# BMP 18:1_22:5

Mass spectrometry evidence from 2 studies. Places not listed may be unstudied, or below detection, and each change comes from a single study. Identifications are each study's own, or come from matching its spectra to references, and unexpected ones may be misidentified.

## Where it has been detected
• HT-1080 cells (Homo sapiens)  1 study
• adrenal gland (Mus musculus)  1 study
• small intestine (Mus musculus)  1 study